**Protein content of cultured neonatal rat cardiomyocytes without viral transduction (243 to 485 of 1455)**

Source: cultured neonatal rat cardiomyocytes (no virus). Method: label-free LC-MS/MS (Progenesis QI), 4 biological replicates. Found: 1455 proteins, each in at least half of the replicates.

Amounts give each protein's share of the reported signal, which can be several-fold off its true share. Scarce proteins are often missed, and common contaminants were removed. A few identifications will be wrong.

* Lgals1 (Galectin-1): 0.072%
* Eci1 (Enoyl-CoA delta isomerase 1, mitochondrial): 0.07%
* Npm1 (Nucleophosmin): 0.07%
* Rpl23 (Large ribosomal subunit protein uL14): 0.07%
* Vat1 (Synaptic vesicle membrane protein VAT-1 homolog): 0.07%
* Rps4x (Small ribosomal subunit protein eS4): 0.07%
* Rpn1 (Dolichyl-diphosphooligosaccharide--protein glycosyltransferase subunit 1): 0.07%
* Idh3g (Isocitrate dehydrogenase [NAD] subunit gamma 1, mitochondrial): 0.069%
* Hint1 (Adenosine 5'-monophosphoramidase HINT1): 0.069%
* Rpl13a (Large ribosomal subunit protein uL13): 0.069%
* Rps18 (Small ribosomal subunit protein uS13): 0.069%
* Aifm1 (Apoptosis-inducing factor 1, mitochondrial): 0.068%
* Dnm1l (Dynamin-1-like protein): 0.068%
* Mvp (Major vault protein): 0.068%
* Rps7 (Small ribosomal subunit protein eS7): 0.068%
* Aldh9a1 (4-trimethylaminobutyraldehyde dehydrogenase): 0.067%
* Psma6 (Proteasome subunit alpha type-6): 0.066%
* Rpl5 (Large ribosomal subunit protein uL18): 0.066%
* Akr1a1 (Aldo-keto reductase family 1 member A1): 0.066%
* Hnrnpf (Heterogeneous nuclear ribonucleoprotein F): 0.066%
* Rpl38 (Large ribosomal subunit protein eL38): 0.065%
* Ppp1r12a (Protein phosphatase 1 regulatory subunit 12A): 0.065%
* Hnrnpl (Heterogeneous nuclear ribonucleoprotein L): 0.065%
* Prdx5 (Peroxiredoxin-5, mitochondrial): 0.065%
* Nexn (Nexilin): 0.065%
* Canx (Calnexin): 0.065%
* Cct5 (T-complex protein 1 subunit epsilon): 0.065%
* Rpl11 (Large ribosomal subunit protein uL5): 0.064%
* Fhl2 (Four and a half LIM domains protein 2): 0.064%
* Rpl13 (Large ribosomal subunit protein eL13): 0.064%
* Psma7 (Proteasome subunit alpha type-7): 0.063%
* Dstn (Destrin): 0.063%
* P4ha1 (Prolyl 4-hydroxylase subunit alpha-1): 0.063%
* Rpl8 (Large ribosomal subunit protein uL2): 0.062%
* Cdh2 (Cadherin-2): 0.062%
* Pdcd6ip (Programmed cell death 6-interacting protein): 0.061%
* Nit2 (Omega-amidase NIT2): 0.061%
* Dctn2 (Dynactin subunit 2): 0.061%
* Rpl27 (Large ribosomal subunit protein eL27): 0.06%
* Ddt (D-dopachrome decarboxylase): 0.06%
* Acot2 (Acyl-coenzyme A thioesterase 2, mitochondrial): 0.059%
* Khsrp (Far upstream element-binding protein 2): 0.059%
* Sec31a (Protein transport protein Sec31A): 0.059%
* Rps16 (Small ribosomal subunit protein uS9): 0.059%
* Ivd (Isovaleryl-CoA dehydrogenase, mitochondrial): 0.058%
* Hspb6 (Heat shock protein beta-6): 0.057%
* Clic4 (Chloride intracellular channel protein 4): 0.057%
* Fn1 (Fibronectin): 0.057%
* Taldo1 (Transaldolase): 0.057%
* Anp32b (Acidic leucine-rich nuclear phosphoprotein 32 family member B): 0.056%
* Lman1 (Protein ERGIC-53): 0.056%
* Rps10 (Small ribosomal subunit protein eS10): 0.056%
* Map1a (Microtubule-associated protein 1A): 0.056%
* Dmd (Dystrophin): 0.056%
* Vapa (Vesicle-associated membrane protein-associated protein A): 0.056%
* Psme1 (Proteasome activator complex subunit 1): 0.055%
* Eif3a (Eukaryotic translation initiation factor 3 subunit A): 0.055%
* Pygb (Glycogen phosphorylase, brain form): 0.055%
* Hyou1 (Hypoxia up-regulated protein 1): 0.054%
* Septin7 (Septin-7): 0.054%
* Actr3 (Actin-related protein 3): 0.054%
* Rpl10a (Large ribosomal subunit protein uL1): 0.053%
* Dpysl3 (Dihydropyrimidinase-related protein 3): 0.053%
* Esd (S-formylglutathione hydrolase): 0.053%
* Cbr1 (Carbonyl reductase [NADPH] 1): 0.052%
* Rps14 (Small ribosomal subunit protein uS11): 0.052%
* Fdps (Farnesyl pyrophosphate synthase): 0.051%
* Rpl3 (Large ribosomal subunit protein uL3): 0.051%
* Tpt1 (Translationally-controlled tumor protein): 0.051%
* Jup (Junction plakoglobin): 0.051%
* Slmap (Sarcolemmal membrane-associated protein): 0.051%
* Rnh1 (Ribonuclease inhibitor): 0.051%
* Rps6 (Small ribosomal subunit protein eS6): 0.05%
* Rps8 (Small ribosomal subunit protein eS8): 0.05%
* Gars1 (Glycine--tRNA ligase): 0.05%
* Ppp2r1b (Serine/threonine-protein phosphatase 2A 65 kDa regulatory subunit A beta isoform): 0.049%
* Pgd (6-phosphogluconate dehydrogenase, decarboxylating): 0.049%
* Rars1 (Arginine--tRNA ligase, cytoplasmic): 0.049%
* Col1a1 (Collagen alpha-1(I) chain): 0.049%
* Tpm4 (Tropomyosin alpha-4 chain): 0.048%
* Eif5a (Eukaryotic translation initiation factor 5A-1): 0.048%
* Ryr2 (Ryanodine receptor 2): 0.048%
* Letm1 (Mitochondrial proton/calcium exchanger protein): 0.048%
* Samm50 (Sorting and assembly machinery component 50 homolog): 0.048%
* Rps12 (Small ribosomal subunit protein eS12): 0.048%
* Ak2 (Adenylate kinase 2, mitochondrial): 0.048%
* Rpl18a (Large ribosomal subunit protein eL20): 0.048%
* Eif4a2 (Eukaryotic initiation factor 4A-II): 0.048%
* Opa1 (Dynamin-like GTPase OPA1, mitochondrial): 0.048%
* Mapre1 (Microtubule-associated protein RP/EB family member 1): 0.048%
* Hsd17b4 (Peroxisomal multifunctional enzyme type 2): 0.047%
* Rab2a (Ras-related protein Rab-2A): 0.047%
* Rpl12 (Large ribosomal subunit protein uL11): 0.047%
* H1-5 (Histone H1.5): 0.047%
* Ndufs6 (NADH dehydrogenase [ubiquinone] iron-sulfur protein 6, mitochondrial): 0.047%
* Pcca (Propionyl-CoA carboxylase alpha chain, mitochondrial): 0.047%
* Sparc (SPARC): 0.047%
* Clic1 (Chloride intracellular channel protein 1): 0.047%
* Txn (Thioredoxin): 0.046%
* Rps15a (Small ribosomal subunit protein uS8): 0.046%
* Hspb2 (Heat shock protein beta-2): 0.046%
* Cap1 (Adenylyl cyclase-associated protein 1): 0.046%
* Lpp (Lipoma-preferred partner homolog): 0.046%
* Psma1 (Proteasome subunit alpha type-1): 0.045%
* Myh10 (Myosin-10): 0.045%
* Pmpcb (Mitochondrial-processing peptidase subunit beta): 0.045%
* Mthfd1 (C-1-tetrahydrofolate synthase, cytoplasmic): 0.045%
* Oat (Ornithine aminotransferase, mitochondrial): 0.045%
* Ak3 (GTP:AMP phosphotransferase AK3, mitochondrial): 0.045%
* Rps25 (Small ribosomal subunit protein eS25): 0.045%
* Set (Protein SET): 0.045%
* Kpnb1 (Importin subunit beta-1): 0.045%
* Tuba1c (Tubulin alpha-1C chain): 0.044%
* Rps9 (Small ribosomal subunit protein uS4): 0.044%
* Pdia4 (Protein disulfide-isomerase A4): 0.044%
* Psmc4 (26S proteasome regulatory subunit 6B): 0.044%
* St13 (Hsc70-interacting protein): 0.044%
* Trim23 (E3 ubiquitin-protein ligase TRIM23): 0.043%
* Ndufa5 (NADH dehydrogenase [ubiquinone] 1 alpha subcomplex subunit 5): 0.043%
* Ptbp1 (Polypyrimidine tract-binding protein 1): 0.043%
* Hnrnpdl (Heterogeneous nuclear ribonucleoprotein D-like): 0.043%
* Lmod2 (Leiomodin-2): 0.043%
* Tuba4a (Tubulin alpha-4A chain): 0.043%
* Pfkp (ATP-dependent 6-phosphofructokinase, platelet type): 0.042%
* Myl6 (Myosin light polypeptide 6): 0.042%
* Pccb (Propionyl-CoA carboxylase beta chain, mitochondrial): 0.042%
* Psmd11 (26S proteasome non-ATPase regulatory subunit 11): 0.042%
* Ppif (Peptidyl-prolyl cis-trans isomerase F, mitochondrial): 0.042%
* Bcam (Basal cell adhesion molecule): 0.042%
* Eci2 (Enoyl-CoA delta isomerase 2): 0.042%
* Psmd2 (26S proteasome non-ATPase regulatory subunit 2): 0.041%
* Hprt1 (Hypoxanthine-guanine phosphoribosyltransferase): 0.041%
* Cd36 (Platelet glycoprotein 4): 0.041%
* Crat (Carnitine O-acetyltransferase): 0.041%
* Qki (KH domain-containing RNA-binding protein QKI): 0.041%
* Rpl18 (Large ribosomal subunit protein eL18): 0.041%
* Ptges3 (Prostaglandin E synthase 3): 0.041%
* Kif5b (Kinesin-1 heavy chain): 0.041%
* Anp32a (Acidic leucine-rich nuclear phosphoprotein 32 family member A): 0.041%
* Pdlim3 (PDZ and LIM domain protein 3): 0.04%
* Topaz1 (Protein TOPAZ1): 0.04%
* Tmed10 (Transmembrane emp24 domain-containing protein 10): 0.04%
* Ptgr1 (Prostaglandin reductase 1): 0.04%
* Gpc1 (Glypican-1): 0.039%
* Mat2a (S-adenosylmethionine synthase isoform type-2): 0.039%
* Psma2 (Proteasome subunit alpha type-2): 0.039%
* Mlip (Muscular LMNA-interacting protein): 0.039%
* Psma4 (Proteasome subunit alpha type-4): 0.039%
* Rbbp7 (Histone-binding protein RBBP7): 0.039%
* Txnl1 (Thioredoxin-like protein 1): 0.038%
* Ube2n (Ubiquitin-conjugating enzyme E2 N): 0.038%
* Fxr1 (RNA-binding protein FXR1): 0.038%
* Nap1l4 (Nucleosome assembly protein 1-like 4): 0.038%
* Mif (Macrophage migration inhibitory factor): 0.038%
* Pa2g4 (Proliferation-associated protein 2G4): 0.038%
* Ddah1 (N(G),N(G)-dimethylarginine dimethylaminohydrolase 1): 0.038%
* Ank3 (Ankyrin-3): 0.038%
* Ap2b1 (AP-2 complex subunit beta): 0.038%
* Phgdh (D-3-phosphoglycerate dehydrogenase): 0.038%
* Decr1 (2,4-dienoyl-CoA reductase [(3E)-enoyl-CoA-producing], mitochondrial): 0.038%
* Rpl24 (Large ribosomal subunit protein eL24): 0.038%
* Gstm2 (Glutathione S-transferase Mu 2): 0.038%
* Cpt1b (Carnitine O-palmitoyltransferase 1, muscle isoform): 0.037%
* Hdlbp (Vigilin): 0.037%
* Psmc5 (26S proteasome regulatory subunit 8): 0.037%
* Bsg (Basigin): 0.037%
* Eef1a2 (Elongation factor 1-alpha 2): 0.037%
* Rps19 (Small ribosomal subunit protein eS19): 0.037%
* Flot2 (Flotillin-2): 0.037%
* Atp5f1d (ATP synthase F(1) complex subunit delta, mitochondrial): 0.037%
* Rps11 (Small ribosomal subunit protein uS17): 0.037%
* Hsdl2 (Hydroxysteroid dehydrogenase-like protein 2): 0.037%
* Top2a (DNA topoisomerase 2-alpha): 0.036%
* Nsfl1c (NSFL1 cofactor p47): 0.036%
* Fkbp1a (Peptidyl-prolyl cis-trans isomerase FKBP1A): 0.036%
* Ddah2 (Putative hydrolase DDAH2): 0.036%
* Rab7a (Ras-related protein Rab-7a): 0.036%
* Pls3 (Plastin-3): 0.036%
* Gsto1 (Glutathione S-transferase omega-1): 0.036%
* Timm44 (Mitochondrial import inner membrane translocase subunit TIM44): 0.036%
* Gnai2 (Guanine nucleotide-binding protein G(i) subunit alpha-2): 0.036%
* Psmb1 (Proteasome subunit beta type-1): 0.035%
* Sccpdh (Saccharopine dehydrogenase-like oxidoreductase): 0.035%
* Hibadh (3-hydroxyisobutyrate dehydrogenase, mitochondrial): 0.035%
* Clpx (ATP-dependent clpX-like chaperone, mitochondrial): 0.035%
* Gsta4 (Glutathione S-transferase alpha-4): 0.035%
* Rpl9 (Large ribosomal subunit protein uL6): 0.035%
* Flot1 (Flotillin-1): 0.035%
* Pbxip1 (Pre-B-cell leukemia transcription factor-interacting protein 1): 0.035%
* Elavl1 (ELAV-like protein 1): 0.034%
* Tomm70 (Mitochondrial import receptor subunit TOM70): 0.034%
* Akap2 (A-kinase anchor protein 2): 0.034%
* Serbp1 (SERPINE1 mRNA-binding protein 1): 0.034%
* Ahcy (Adenosylhomocysteinase): 0.034%
* Gdi1 (Rab GDP dissociation inhibitor alpha): 0.034%
* Vars1 (Valine--tRNA ligase): 0.033%
* Psmb5 (Proteasome subunit beta type-5): 0.033%
* Coq8a (Atypical kinase COQ8A, mitochondrial): 0.033%
* Copb1 (Coatomer subunit beta): 0.033%
* Rpl21 (Large ribosomal subunit protein eL21): 0.033%
* Vwa5a (von Willebrand factor A domain-containing protein 5A): 0.033%
* Rpl22 (Large ribosomal subunit protein eL22): 0.033%
* Psmd1 (26S proteasome non-ATPase regulatory subunit 1): 0.033%
* Actr1a (Alpha-centractin): 0.032%
* Ppid (Peptidyl-prolyl cis-trans isomerase D): 0.031%
* Mark2 (Serine/threonine-protein kinase MARK2): 0.031%
* Rps17 (Small ribosomal subunit protein eS17): 0.031%
* Gmps (GMP synthase [glutamine-hydrolyzing]): 0.03%
* Ctnnb1 (Catenin beta-1): 0.03%
* Nono (Non-POU domain-containing octamer-binding protein): 0.03%
* Lap3 (Cytosol aminopeptidase): 0.03%
* Rpl17 (Large ribosomal subunit protein uL22): 0.03%
* Aldoc (Fructose-bisphosphate aldolase C): 0.03%
* Wars1 (Tryptophan--tRNA ligase, cytoplasmic): 0.029%
* Bdh1 (D-beta-hydroxybutyrate dehydrogenase, mitochondrial): 0.029%
* Uso1 (General vesicular transport factor p115): 0.029%
* Tpp2 (Tripeptidyl-peptidase 2): 0.029%
* Hp1bp3 (Heterochromatin protein 1-binding protein 3): 0.029%
* Htra1 (Serine protease HTRA1): 0.029%
* Atp6v1b2 (V-type proton ATPase subunit B, brain isoform): 0.029%
* Rpl10 (Large ribosomal subunit protein uL16): 0.029%
* Aars1 (Alanine--tRNA ligase, cytoplasmic): 0.028%
* Reep5 (Receptor expression-enhancing protein 5): 0.028%
* Adk (Adenosine kinase): 0.028%
* Obsl1 (Obscurin-like protein 1): 0.028%
* Rplp2 (Large ribosomal subunit protein P2): 0.028%
* Ola1 (Obg-like ATPase 1): 0.028%
* Ybx1 (Y-box-binding protein 1): 0.028%
* Rpl14 (Large ribosomal subunit protein eL14): 0.028%
* Psmc3 (26S proteasome regulatory subunit 6A): 0.027%
* Ddx1 (ATP-dependent RNA helicase DDX1): 0.027%
* Psmb2 (Proteasome subunit beta type-2): 0.027%
* Rpl30 (Large ribosomal subunit protein eL30): 0.027%
* Psmc1 (26S proteasome regulatory subunit 4): 0.027%
* Psma3 (Proteasome subunit alpha type-3): 0.027%
* Kars1 (Lysine--tRNA ligase): 0.027%
* Ndufs4 (NADH dehydrogenase [ubiquinone] iron-sulfur protein 4, mitochondrial): 0.027%
* Arcn1 (Coatomer subunit delta): 0.026%
* Tagln2 (Transgelin-2): 0.026%
* Rcn2 (Reticulocalbin-2): 0.026%
* Psmb3 (Proteasome subunit beta type-3): 0.026%
* Rpl31 (Large ribosomal subunit protein eL31): 0.026%
* Gnb1 (Guanine nucleotide-binding protein G(I)/G(S)/G(T) subunit beta-1): 0.026%